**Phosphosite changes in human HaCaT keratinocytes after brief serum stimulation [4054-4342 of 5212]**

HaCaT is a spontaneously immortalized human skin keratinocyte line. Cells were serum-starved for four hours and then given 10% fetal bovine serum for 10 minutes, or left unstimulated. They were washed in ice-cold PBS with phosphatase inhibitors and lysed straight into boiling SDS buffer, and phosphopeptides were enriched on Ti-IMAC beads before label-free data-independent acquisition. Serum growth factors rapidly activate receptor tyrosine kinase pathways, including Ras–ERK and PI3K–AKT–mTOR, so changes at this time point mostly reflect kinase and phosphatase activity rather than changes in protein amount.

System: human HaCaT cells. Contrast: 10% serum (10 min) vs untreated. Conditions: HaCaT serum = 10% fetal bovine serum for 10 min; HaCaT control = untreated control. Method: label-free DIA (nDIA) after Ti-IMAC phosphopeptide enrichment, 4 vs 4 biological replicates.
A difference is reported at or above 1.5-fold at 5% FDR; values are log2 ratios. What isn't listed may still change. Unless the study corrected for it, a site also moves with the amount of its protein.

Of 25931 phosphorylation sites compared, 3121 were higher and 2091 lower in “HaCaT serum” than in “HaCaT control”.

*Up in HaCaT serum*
OPTN S177, Optineurin [Q96CV9]: +1.6, 4/4 agree
MARCKS S118, Myristoylated alanine-rich C-kinase substrate [P29966]: +1.6, 4/4 agree
MBD1 T505, Methyl-CpG-binding domain protein 1 [Q9UIS9]: +1.6, 4/4 agree
DNAJC30 T140, DnaJ homolog subfamily C member 30, mitochondrial [Q96LL9]: +1.6, 4/4 agree
ZNF609 S467, Zinc finger protein 609 [O15014]: +1.6, 4/4 agree
SRRM2 T2289, Serine/arginine repetitive matrix protein 2 [Q9UQ35]: +1.6, 4/4 agree
ETV3 S365, ETS translocation variant 3 [P41162]: +1.6, 4/4 agree
CEP170 T644, Centrosomal protein of 170 kDa [Q5SW79]: +1.6, 4/4 agree
PBRM1 S498, Protein polybromo-1 [Q86U86]: +1.6, 4/4 agree
MATR3 S188, Matrin-3 [P43243]: +1.6, 4/4 agree
MKI67 S125, Proliferation marker protein Ki-67 [P46013]: +1.6, 4/4 agree
EPS8L2 S570, Epidermal growth factor receptor kinase substrate 8-like protein 2 [Q9H6S3]: +1.6, 4/4 agree
DMXL2 S1140, DmX-like protein 2 [Q8TDJ6]: +1.6, 4/4 agree
FCHO2 T289, F-BAR domain only protein 2 [Q0JRZ9]: +1.6, 4/4 agree
AHNAK2 S2353, Protein AHNAK2 [Q8IVF2]: +1.6, 4/4 agree
PCNX3 S505, Pecanex-like protein 3 [Q9H6A9]: +1.6, 4/4 agree
DLG1 S684, Disks large homolog 1 [Q12959]: +1.6, 4/4 agree
MATR3 S4, Matrin-3 [P43243]: +1.6, 4/4 agree
DENND2C T12, DENN domain-containing protein 2C [Q68D51]: +1.6, 4/4 agree
ARHGAP17 S808, Rho GTPase-activating protein 17 [Q68EM7]: +1.6, 4/4 agree
ARHGAP11A S285, Rho GTPase-activating protein 11A [Q6P4F7]: +1.6, 4/4 agree
ARHGEF5 S606, Rho guanine nucleotide exchange factor 5 [Q12774]: +1.6, 4/4 agree
FOXO3 S253, Forkhead box protein O3 [O43524]: +1.6, 4/4 agree
USP24 S2077, Ubiquitin carboxyl-terminal hydrolase 24 [Q9UPU5]: +1.6, 4/4 agree
RBM14 S623, RNA-binding protein 14 [Q96PK6]: +1.6, 4/4 agree
MTFR2 S305, Mitochondrial fission regulator 2 [Q6P444]: +1.6, 4/4 agree
ERF S327, ETS domain-containing transcription factor ERF [P50548]: +1.6, 4/4 agree
SIN3A T284, Paired amphipathic helix protein Sin3a [Q96ST3]: +1.6, 4/4 agree
KMT2D S2260, Histone-lysine N-methyltransferase 2D [O14686]: +1.6, 4/4 agree
DENND4C S1662, DENN domain-containing protein 4C [Q5VZ89]: +1.5, 4/4 agree
STIM2 S609, Stromal interaction molecule 2 [Q9P246]: +1.5, 4/4 agree
ETV3 S159, ETS translocation variant 3 [P41162]: +1.5, 4/4 agree
CASP8AP2 S1537, CASP8-associated protein 2 [Q9UKL3]: +1.5, 4/4 agree
TBC1D14 S91, TBC1 domain family member 14 [Q9P2M4]: +1.5, 4/4 agree
PITPNM2 S1277, Membrane-associated phosphatidylinositol transfer protein 2 [Q9BZ72]: +1.5, 4/4 agree
AKT1S1 T246, Proline-rich AKT1 substrate 1 [Q96B36]: +1.5, 4/4 agree
TCF12 S98, Transcription factor 12 [Q99081]: +1.5, 4/4 agree
ZNF106 S861, Zinc finger protein 106 [Q9H2Y7]: +1.5, 4/4 agree
SCAMP3 S32, Secretory carrier-associated membrane protein 3 [O14828]: +1.5, 4/4 agree
KMT2D Y2199, Histone-lysine N-methyltransferase 2D [O14686]: +1.5, 4/4 agree
CBX8 S332, Chromobox protein homolog 8 [Q9HC52]: +1.5, 4/4 agree
STK10 T952, Serine/threonine-protein kinase 10 [O94804]: +1.5, 4/4 agree
GRB7 T50, Growth factor receptor-bound protein 7 [Q14451]: +1.5, 4/4 agree
TAB3 S506, TGF-beta-activated kinase 1 and MAP3K7-binding protein 3 [Q8N5C8]: +1.5, 4/4 agree
C2CD5 S606, C2 domain-containing protein 5 [Q86YS7]: +1.5, 4/4 agree
NFATC2IP S390, NFATC2-interacting protein [Q8NCF5]: +1.5, 4/4 agree
MEF2A S479, Myocyte-specific enhancer factor 2A [Q02078]: +1.5, 4/4 agree
WIZ S1309, Protein Wiz [O95785]: +1.5, 4/4 agree
PRKAR2A S58, cAMP-dependent protein kinase type II-alpha regulatory subunit [P13861]: +1.5, 4/4 agree
ZNF185 S64, Zinc finger protein 185 [O15231]: +1.5, 4/4 agree
PI4K2A S462, Phosphatidylinositol 4-kinase type 2-alpha [Q9BTU6]: +1.5, 4/4 agree
HDAC7 S181, Histone deacetylase 7 [Q8WUI4]: +1.5, 4/4 agree
CIC S1648, Protein capicua homolog [Q96RK0]: +1.5, 4/4 agree
SEPTIN10 S451, Septin-10 [Q9P0V9]: +1.5, 4/4 agree
SOS1 S1082, Son of sevenless homolog 1 [Q07889]: +1.5, 4/4 agree
DMTN S105, Dematin [Q08495]: +1.5, 4/4 agree
CASZ1 S987, Zinc finger protein castor homolog 1 [Q86V15]: +1.5, 4/4 agree
ERF S131, ETS domain-containing transcription factor ERF [P50548]: +1.5, 4/4 agree
ACIN1 S710, Apoptotic chromatin condensation inducer in the nucleus [Q9UKV3]: +1.5, 4/4 agree
ASCC2 S706, Activating signal cointegrator 1 complex subunit 2 [Q9H1I8]: +1.5, 4/4 agree
IRS1 S629, Insulin receptor substrate 1 [P35568]: +1.5, 4/4 agree
MKI67 S128, Proliferation marker protein Ki-67 [P46013]: +1.5, 4/4 agree
SRGAP1 S1029, SLIT-ROBO Rho GTPase-activating protein 1 [Q7Z6B7]: +1.5, 4/4 agree
BCL9L S118, B-cell CLL/lymphoma 9-like protein [Q86UU0]: +1.5, 4/4 agree
ARHGAP32 S856, Rho GTPase-activating protein 32 [A7KAX9]: +1.5, 4/4 agree
PHC3 S842, Polyhomeotic-like protein 3 [Q8NDX5]: +1.5, 4/4 agree
LAD1 S423, Ladinin-1 [O00515]: +1.5, 4/4 agree
SYTL2 S316, Synaptotagmin-like protein 2 [Q9HCH5]: +1.5, 4/4 agree
AHNAK2 S4333, Protein AHNAK2 [Q8IVF2]: +1.5, 4/4 agree
TNKS1BP1 T131, 182 kDa tankyrase-1-binding protein [Q9C0C2]: +1.5, 4/4 agree
AKAP1 S107, A-kinase anchor protein 1, mitochondrial [Q92667]: +1.5, 4/4 agree
PDLIM5 S309, PDZ and LIM domain protein 5 [Q96HC4]: +1.5, 4/4 agree
MOB3A T26, MOB kinase activator 3A [Q96BX8]: +1.5, 4/4 agree
TNRC6C S778, Trinucleotide repeat-containing gene 6C protein [Q9HCJ0]: +1.5, 4/4 agree
AHNAK2 S1528, Protein AHNAK2 [Q8IVF2]: +1.5, 4/4 agree
MTOR S2448, Serine/threonine-protein kinase mTOR [P42345]: +1.5, 4/4 agree
PHACTR4 S270, Phosphatase and actin regulator 4 [Q8IZ21]: +1.5, 4/4 agree
SCEL S272, Sciellin [O95171]: +1.5, 4/4 agree
SH2D4A S124, SH2 domain-containing protein 4A [Q9H788]: +1.5, 4/4 agree
SLC25A46 S34, Mitochondrial outer membrane protein SLC25A46 [Q96AG3]: +1.5, 4/4 agree
RFLNB S6, Refilin-B [Q8N5W9]: +1.5, 4/4 agree
TBC1D4 S318, TBC1 domain family member 4 [O60343]: +1.5, 4/4 agree
BLTP1 S2764, Bridge-like lipid transfer protein family member 1 [Q2LD37]: +1.5, 4/4 agree
SARNP S162, SAP domain-containing ribonucleoprotein [P82979]: +1.5, 4/4 agree
ZFYVE16 S845, Zinc finger FYVE domain-containing protein 16 [Q7Z3T8]: +1.5, 4/4 agree
EFS S298, Embryonal Fyn-associated substrate [O43281]: +1.5, 4/4 agree
DPF2 S200, Zinc finger protein ubi-d4 [Q92785]: +1.5, 4/4 agree
OSBPL7 S152, Oxysterol-binding protein-related protein 7 [Q9BZF2]: +1.5, 4/4 agree
CIC S2291, Protein capicua homolog [Q96RK0]: +1.5, 4/4 agree
VPS13D T1761, Intermembrane lipid transfer protein VPS13D [Q5THJ4]: +1.5, 4/4 agree
RIPK3 S316, Receptor-interacting serine/threonine-protein kinase 3 [Q9Y572]: +1.5, 4/4 agree
EPB41L1 T699, Band 4.1-like protein 1 [Q9H4G0]: +1.5, 4/4 agree
NFIB S264, Nuclear factor 1 B-type [O00712]: +1.5, 4/4 agree
ASAP3 S286, Arf-GAP with SH3 domain, ANK repeat and PH domain-containing protein 3 [Q8TDY4]: +1.5, 4/4 agree
NEFL Y57, Neurofilament light polypeptide [P07196]: +1.5, 4/4 agree
TNK2 Y518, Activated CDC42 kinase 1 [Q07912]: +1.5, 4/4 agree
STARD13 S589, StAR-related lipid transfer protein 13 [Q9Y3M8]: +1.5, 4/4 agree
AHNAK2 S3838, Protein AHNAK2 [Q8IVF2]: +1.5, 4/4 agree
TICRR S865, Treslin [Q7Z2Z1]: +1.5, 4/4 agree
WIPF2 S267, WAS/WASL-interacting protein family member 2 [Q8TF74]: +1.5, 4/4 agree
RIPK2 S178, Receptor-interacting serine/threonine-protein kinase 2 [O43353]: +1.5, 4/4 agree
CTNNA1 S690, Catenin alpha-1 [P35221]: +1.5, 4/4 agree
FLG S3709, Filaggrin [P20930]: +1.5, 4/4 agree
COBLL1 S344, Cordon-bleu protein-like 1 [Q53SF7]: +1.5, 4/4 agree
LNPK S321, Endoplasmic reticulum junction formation protein lunapark [Q9C0E8]: +1.5, 4/4 agree
RASAL2 S663, Ras GTPase-activating protein nGAP [Q9UJF2]: +1.5, 4/4 agree
GLUL S343, Glutamine synthetase [P15104]: +1.5, 4/4 agree
TMEM131 S1871, Transmembrane protein 131 [Q92545]: +1.5, 4/4 agree
ADD1 S12, Alpha-adducin [P35611]: +1.5, 4/4 agree
FUNDC2 S151, FUN14 domain-containing protein 2 [Q9BWH2]: +1.5, 4/4 agree
ZNF646 S1035, Zinc finger protein 646 [O15015]: +1.5, 4/4 agree
POU2F1 S364, POU domain, class 2, transcription factor 1 [P14859]: +1.5, 4/4 agree
MYCBP2 S1624, E3 ubiquitin-protein ligase MYCBP2 [O75592]: +1.5, 4/4 agree
NAT10 S957, RNA cytidine acetyltransferase [Q9H0A0]: +1.5, 4/4 agree
KHDRBS1 S20, KH domain-containing, RNA-binding, signal transduction-associated protein 1 [Q07666]: +1.5, 4/4 agree
SLC16A7 S472, Monocarboxylate transporter 2 [O60669]: +1.5, 4/4 agree
AKAP13 S1363, A-kinase anchor protein 13 [Q12802]: +1.5, 4/4 agree
RFC2 S30, Replication factor C subunit 2 [P35250]: +1.5, 4/4 agree
WDR74 S361, WD repeat-containing protein 74 [Q6RFH5]: +1.5, 4/4 agree
SPATS2L S159, SPATS2-like protein [Q9NUQ6]: +1.4, 4/4 agree
PLCB3 S537, 1-phosphatidylinositol 4,5-bisphosphate phosphodiesterase beta-3 [Q01970]: +1.4, 4/4 agree
FAM83G S634, Protein FAM83G [A6ND36]: +1.4, 4/4 agree
INPPL1 Y986, Phosphatidylinositol 3,4,5-trisphosphate 5-phosphatase 2 [O15357]: +1.4, 4/4 agree
CNNM4 S660, Metal transporter CNNM4 [Q6P4Q7]: +1.4, 4/4 agree
ARID5B S264, AT-rich interactive domain-containing protein 5B [Q14865]: +1.4, 4/4 agree
DMXL1 S574, DmX-like protein 1 [Q9Y485]: +1.4, 4/4 agree
RALGPS2 S37, Ras-specific guanine nucleotide-releasing factor RalGPS2 [Q86X27]: +1.4, 4/4 agree
AHNAK2 S1693, Protein AHNAK2 [Q8IVF2]: +1.4, 4/4 agree
SPAG9 S705, C-Jun-amino-terminal kinase-interacting protein 4 [O60271]: +1.4, 4/4 agree
CEP131 S47, Centrosomal protein of 131 kDa [Q9UPN4]: +1.4, 4/4 agree
NCOR1 S97, Nuclear receptor corepressor 1 [O75376]: +1.4, 4/4 agree
PFKFB2 S466, 6-phosphofructo-2-kinase/fructose-2,6-bisphosphatase 2 [O60825]: +1.4, 4/4 agree
GEMIN2 S81, Gem-associated protein 2 [O14893]: +1.4, 4/4 agree
UBA6 S16, Ubiquitin-like modifier-activating enzyme 6 [A0AVT1]: +1.4, 4/4 agree
ATF2 S307, Cyclic AMP-dependent transcription factor ATF-2 [P15336]: +1.4, 4/4 agree
DIP2B T125, Disco-interacting protein 2 homolog B [Q9P265]: +1.4, 4/4 agree
HTT S1874, Huntingtin [P42858]: +1.4, 4/4 agree
AHNAK2 S4003, Protein AHNAK2 [Q8IVF2]: +1.4, 4/4 agree
EPS8 T223, Epidermal growth factor receptor kinase substrate 8 [Q12929]: +1.4, 4/4 agree
LBH S63, Protein LBH [Q53QV2]: +1.4, 4/4 agree
APBB2 S160, Amyloid beta precursor protein binding family B member 2 [Q92870]: +1.4, 4/4 agree
ZNF638 S383, Zinc finger protein 638 [Q14966]: +1.4, 4/4 agree
ARHGAP32 S1585, Rho GTPase-activating protein 32 [A7KAX9]: +1.4, 4/4 agree
ARID5B S1002, AT-rich interactive domain-containing protein 5B [Q14865]: +1.4, 4/4 agree
EIF4B S422, Eukaryotic translation initiation factor 4B [P23588]: +1.4, 4/4 agree
SH3PXD2A S1038, SH3 and PX domain-containing protein 2A [Q5TCZ1]: +1.4, 4/4 agree
RIOK3 S112, Serine/threonine-protein kinase RIO3 [O14730]: +1.4, 4/4 agree
GPBP1L1 S49, Vasculin-like protein 1 [Q9HC44]: +1.4, 4/4 agree
ASAP2 S822, Arf-GAP with SH3 domain, ANK repeat and PH domain-containing protein 2 [O43150]: +1.4, 4/4 agree
PLEC S4037, Plectin [Q15149]: +1.4, 4/4 agree
EXPH5 T348, Exophilin-5 [Q8NEV8]: +1.4, 4/4 agree
SPAG9 T595, C-Jun-amino-terminal kinase-interacting protein 4 [O60271]: +1.4, 4/4 agree
UBR5 S327, E3 ubiquitin-protein ligase UBR5 [O95071]: +1.4, 4/4 agree
BORCS6 T196, BLOC-1-related complex subunit 6 [Q96GS4]: +1.4, 4/4 agree
SYDE2 S1082, Rho GTPase-activating protein SYDE2 [Q5VT97]: +1.4, 4/4 agree
PRKRA S18, Interferon-inducible double-stranded RNA-dependent protein kinase activator A [O75569]: +1.4, 4/4 agree
RAPGEF6 T1507, Rap guanine nucleotide exchange factor 6 [Q8TEU7]: +1.4, 4/4 agree
DCLRE1A S191, DNA cross-link repair 1A protein [Q6PJP8]: +1.4, 4/4 agree
SLC20A2 S316, Sodium-dependent phosphate transporter 2 [Q08357]: +1.4, 4/4 agree
STK38 S264, Serine/threonine-protein kinase 38 [Q15208]: +1.4, 4/4 agree
TNRC6B S421, Trinucleotide repeat-containing gene 6B protein [Q9UPQ9]: +1.4, 4/4 agree
RPS6KA6 S389, Ribosomal protein S6 kinase alpha-6 [Q9UK32]: +1.4, 4/4 agree
NCOA5 S116, Nuclear receptor coactivator 5 [Q9HCD5]: +1.4, 4/4 agree
EFS Y101, Embryonal Fyn-associated substrate [O43281]: +1.4, 4/4 agree
PARP10 S431, Protein mono-ADP-ribosyltransferase PARP10 [Q53GL7]: +1.4, 4/4 agree
BAIAP2L1 T494, BAR/IMD domain-containing adapter protein 2-like 1 [Q9UHR4]: +1.4, 4/4 agree
EXPH5 S1124, Exophilin-5 [Q8NEV8]: +1.4, 4/4 agree
CCDC120 S10, Coiled-coil domain-containing protein 120 [Q96HB5]: +1.4, 4/4 agree
SHKBP1 S144, SH3KBP1-binding protein 1 [Q8TBC3]: +1.4, 4/4 agree
IQGAP3 S1424, Ras GTPase-activating-like protein IQGAP3 [Q86VI3]: +1.4, 4/4 agree
DCAF11 S147, DDB1- and CUL4-associated factor 11 [Q8TEB1]: +1.4, 4/4 agree
PHLDB2 S212, Pleckstrin homology-like domain family B member 2 [Q86SQ0]: +1.4, 4/4 agree
CAMKK1 S52, Calcium/calmodulin-dependent protein kinase kinase 1 [Q8N5S9]: +1.4, 4/4 agree
CRYBG1 T754, Beta/gamma crystallin domain-containing protein 1 [Q9Y4K1]: +1.4, 4/4 agree
NCAPH S70, Condensin complex subunit 2 [Q15003]: +1.4, 4/4 agree
CRK Y221, Adapter molecule crk [P46108]: +1.4, 4/4 agree
ABCF1 S166, ATP-binding cassette sub-family F member 1 [Q8NE71]: +1.4, 4/4 agree
PDLIM2 S197, PDZ and LIM domain protein 2 [Q96JY6]: +1.4, 4/4 agree
WIZ S983, Protein Wiz [O95785]: +1.4, 4/4 agree
TNS3 S811, Tensin-3 [Q68CZ2]: +1.4, 4/4 agree
AHNAK T4766, Neuroblast differentiation-associated protein AHNAK [Q09666]: +1.4, 4/4 agree
ANKRD20A1 S689, Ankyrin repeat domain-containing protein 20A1 [Q5TYW2]: +1.4, 4/4 agree
NELFE S115, Negative elongation factor E [P18615]: +1.4, 4/4 agree
TACC2 S1562, Transforming acidic coiled-coil-containing protein 2 [O95359]: +1.4, 4/4 agree
CEP350 S1259, Centrosome-associated protein 350 [Q5VT06]: +1.4, 4/4 agree
EXPH5 T1021, Exophilin-5 [Q8NEV8]: +1.4, 4/4 agree
TAB2 S524, TGF-beta-activated kinase 1 and MAP3K7-binding protein 2 [Q9NYJ8]: +1.4, 4/4 agree
AKT1S1 S183, Proline-rich AKT1 substrate 1 [Q96B36]: +1.4, 4/4 agree
CHD1L S888, Chromodomain-helicase-DNA-binding protein 1-like [Q86WJ1]: +1.4, 4/4 agree
ARHGEF16 S107, Rho guanine nucleotide exchange factor 16 [Q5VV41]: +1.4, 4/4 agree
EIF6 S235, Eukaryotic translation initiation factor 6 [P56537]: +1.4, 4/4 agree
BLM S499, RecQ-like DNA helicase BLM [P54132]: +1.4, 4/4 agree
USP10 Y77, Ubiquitin carboxyl-terminal hydrolase 10 [Q14694]: +1.4, 4/4 agree
MAP2K4 S257, Dual specificity mitogen-activated protein kinase kinase 4 [P45985]: +1.4, 4/4 agree
CSNK2A2 S18, Casein kinase II subunit alpha' [P19784]: +1.4, 4/4 agree
CUL4A S10, Cullin-4A [Q13619]: +1.4, 4/4 agree
RASSF6 S187, Ras association domain-containing protein 6 [Q6ZTQ3]: +1.4, 4/4 agree
THRAP3 S377, Thyroid hormone receptor-associated protein 3 [Q9Y2W1]: +1.4, 4/4 agree
ALG3 S13, Dol-P-Man:Man(5)GlcNAc(2)-PP-Dol alpha-1,3-mannosyltransferase [Q92685]: +1.4, 4/4 agree
NASP T464, Nuclear autoantigenic sperm protein [P49321]: +1.4, 4/4 agree
IRS2 S560, Insulin receptor substrate 2 [Q9Y4H2]: +1.4, 4/4 agree
VAPB S158, Vesicle-associated membrane protein-associated protein B/C [O95292]: +1.4, 4/4 agree
ZNF703 S78, Zinc finger protein 703 [Q9H7S9]: +1.4, 4/4 agree
RBM15B S562, Putative RNA-binding protein 15B [Q8NDT2]: +1.4, 4/4 agree
TFE3 S548, Transcription factor E3 [P19532]: +1.4, 4/4 agree
EEIG2 S288, EEIG family member 2 [Q5T8I3]: +1.4, 4/4 agree
SLC16A2 S8, Monocarboxylate transporter 8 [P36021]: +1.4, 4/4 agree
GSK3B S9, Glycogen synthase kinase-3 beta [P49841]: +1.4, 4/4 agree
GEMIN5 S757, Gem-associated protein 5 [Q8TEQ6]: +1.4, 4/4 agree
TBCB S110, Tubulin-folding cofactor B [Q99426]: +1.4, 4/4 agree
PPHLN1 S110, Periphilin-1 [Q8NEY8]: +1.4, 4/4 agree
VASP T335, Vasodilator-stimulated phosphoprotein [P50552]: +1.4, 4/4 agree
RPS6KA3 S415, Ribosomal protein S6 kinase alpha-3 [P51812]: +1.4, 4/4 agree
TSC2 T1462, Tuberin [P49815]: +1.4, 4/4 agree
UBXN7 S280, UBX domain-containing protein 7 [O94888]: +1.4, 4/4 agree
SYNGR2 S3, Synaptogyrin-2 [O43760]: +1.4, 4/4 agree
GAREM1 Y453, GRB2-associated and regulator of MAPK protein 1 [Q9H706]: +1.4, 4/4 agree
AKAP13 S2720, A-kinase anchor protein 13 [Q12802]: +1.4, 4/4 agree
CCDC92 S211, Coiled-coil domain-containing protein 92 [Q53HC0]: +1.4, 4/4 agree
AHNAK S5279, Neuroblast differentiation-associated protein AHNAK [Q09666]: +1.4, 4/4 agree
KIAA0319L T974, Dyslexia-associated protein KIAA0319-like protein [Q8IZA0]: +1.4, 4/4 agree
BAIAP2 S446, BAR/IMD domain-containing adapter protein 2 [Q9UQB8]: +1.4, 4/4 agree
ARHGEF7 S694, Rho guanine nucleotide exchange factor 7 [Q14155]: +1.4, 4/4 agree
CRTC2 S136, CREB-regulated transcription coactivator 2 [Q53ET0]: +1.4, 4/4 agree

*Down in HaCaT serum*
ANLN T194, Anillin [Q9NQW6]: -0.6, 4/4 agree
ADAR S825, Double-stranded RNA-specific adenosine deaminase [P55265]: -0.6, 4/4 agree
NPM1 S70, Nucleophosmin [P06748]: -0.6, 4/4 agree
TACC2 S1635, Transforming acidic coiled-coil-containing protein 2 [O95359]: -0.6, 4/4 agree
IL17RA S629, Interleukin-17 receptor A [Q96F46]: -0.6, 4/4 agree
RAPGEF2 S1022, Rap guanine nucleotide exchange factor 2 [Q9Y4G8]: -0.6, 4/4 agree
AKAP10 S52, A-kinase anchor protein 10, mitochondrial [O43572]: -0.6, 4/4 agree
CEP350 S2341, Centrosome-associated protein 350 [Q5VT06]: -0.6, 4/4 agree
LUZP1 S611, Leucine zipper protein 1 [Q86V48]: -0.6, 4/4 agree
ARFGEF1 S1569, Brefeldin A-inhibited guanine nucleotide-exchange protein 1 [Q9Y6D6]: -0.6, 4/4 agree
PHACTR4 S176, Phosphatase and actin regulator 4 [Q8IZ21]: -0.6, 4/4 agree
DUS3L T273, tRNA-dihydrouridine(47) synthase [NAD(P)(+)]-like [Q96G46]: -0.6, 4/4 agree
DAB2IP S978, Disabled homolog 2-interacting protein [Q5VWQ8]: -0.6, 4/4 agree
WIPF2 S235, WAS/WASL-interacting protein family member 2 [Q8TF74]: -0.6, 4/4 agree
NUP214 S657, Nuclear pore complex protein Nup214 [P35658]: -0.6, 4/4 agree
TJP2 S702, Tight junction protein 2 [Q9UDY2]: -0.6, 4/4 agree
SPATA33 S94, Spermatogenesis-associated protein 33 [Q96N06]: -0.6, 4/4 agree
PARD3 S973, Partitioning defective 3 homolog [Q8TEW0]: -0.6, 4/4 agree
FMNL2 S679, Formin-like protein 2 [Q96PY5]: -0.6, 4/4 agree
CDC42EP4 S292, Cdc42 effector protein 4 [Q9H3Q1]: -0.6, 4/4 agree
TRIM28 S50, Transcription intermediary factor 1-beta [Q13263]: -0.6, 4/4 agree
ALKBH5 S384, RNA demethylase ALKBH5 [Q6P6C2]: -0.6, 4/4 agree
PPFIBP1 S636, Liprin-beta-1 [Q86W92]: -0.6, 4/4 agree
BCL9L S926, B-cell CLL/lymphoma 9-like protein [Q86UU0]: -0.6, 4/4 agree
PBX2 S330, Pre-B-cell leukemia transcription factor 2 [P40425]: -0.6, 4/4 agree
TNKS1BP1 T1282, 182 kDa tankyrase-1-binding protein [Q9C0C2]: -0.6, 4/4 agree
LSR S581, Lipolysis-stimulated lipoprotein receptor [Q86X29]: -0.6, 4/4 agree
IRS1 S348, Insulin receptor substrate 1 [P35568]: -0.6, 4/4 agree
ASCC3 S2195, Activating signal cointegrator 1 complex subunit 3 [Q8N3C0]: -0.6, 4/4 agree
NOS1AP S266, Carboxyl-terminal PDZ ligand of neuronal nitric oxide synthase protein [O75052]: -0.6, 4/4 agree
TRIM29 S85, Tripartite motif-containing protein 29 [Q14134]: -0.6, 4/4 agree
PCBP1 S173, Poly(rC)-binding protein 1 [Q15365]: -0.6, 4/4 agree
INPP4A S487, Inositol polyphosphate-4-phosphatase type I A [Q96PE3]: -0.6, 4/4 agree
INCENP S899, Inner centromere protein [Q9NQS7]: -0.6, 4/4 agree
PDE5A S86, cGMP-specific 3',5'-cyclic phosphodiesterase [O76074]: -0.6, 4/4 agree
ARHGAP29 S171, Rho GTPase-activating protein 29 [Q52LW3]: -0.6, 4/4 agree
EIF4ENIF1 S587, Eukaryotic translation initiation factor 4E transporter [Q9NRA8]: -0.6, 4/4 agree
CCDC120 S331, Coiled-coil domain-containing protein 120 [Q96HB5]: -0.6, 4/4 agree
MAP1S S472, Microtubule-associated protein 1S [Q66K74]: -0.6, 4/4 agree
MCC S294, Colorectal mutant cancer protein [P23508]: -0.6, 4/4 agree
MACC1 S191, Metastasis-associated in colon cancer protein 1 [Q6ZN28]: -0.6, 4/4 agree
TJP2 S325, Tight junction protein 2 [Q9UDY2]: -0.6, 4/4 agree
LAD1 S301, Ladinin-1 [O00515]: -0.6, 4/4 agree
LMO7 S1586, LIM domain only protein 7 [Q8WWI1]: -0.6, 4/4 agree
HERC1 T2701, Probable E3 ubiquitin-protein ligase HERC1 [Q15751]: -0.6, 4/4 agree
PHLDB1 S1017, Pleckstrin homology-like domain family B member 1 [Q86UU1]: -0.6, 4/4 agree
SIK2 S534, Serine/threonine-protein kinase SIK2 [Q9H0K1]: -0.6, 4/4 agree
USP6NL S680, USP6 N-terminal-like protein [Q92738]: -0.6, 4/4 agree
ZDHHC5 S362, Palmitoyltransferase ZDHHC5 [Q9C0B5]: -0.6, 4/4 agree
DNM2 S764, Dynamin-2 [P50570]: -0.6, 4/4 agree
ARHGAP39 S488, Rho GTPase-activating protein 39 [Q9C0H5]: -0.6, 4/4 agree
PHLDB1 S324, Pleckstrin homology-like domain family B member 1 [Q86UU1]: -0.6, 4/4 agree
CLASP2 S596, CLIP-associating protein 2 [O75122]: -0.6, 4/4 agree
NUP93 S767, Nuclear pore complex protein Nup93 [Q8N1F7]: -0.6, 4/4 agree
TJP1 S912, Tight junction protein 1 [Q07157]: -0.6, 4/4 agree
ITSN1 S203, Intersectin-1 [Q15811]: -0.6, 4/4 agree
HERC1 T2746, Probable E3 ubiquitin-protein ligase HERC1 [Q15751]: -0.6, 4/4 agree
ARHGAP10 S591, Rho GTPase-activating protein 10 [A1A4S6]: -0.6, 4/4 agree
IMUP S29, Immortalization up-regulated protein [Q9GZP8]: -0.6, 4/4 agree
EPHA1 S910, Ephrin type-A receptor 1 [P21709]: -0.6, 4/4 agree
STIM1 S628, Stromal interaction molecule 1 [Q13586]: -0.6, 4/4 agree
EVA1A S114, Protein eva-1 homolog A [Q9H8M9]: -0.6, 4/4 agree
ARHGAP29 S98, Rho GTPase-activating protein 29 [Q52LW3]: -0.6, 4/4 agree
ZC3H7B S399, Zinc finger CCCH domain-containing protein 7B [Q9UGR2]: -0.6, 4/4 agree
USP28 S113, Ubiquitin carboxyl-terminal hydrolase 28 [Q96RU2]: -0.6, 4/4 agree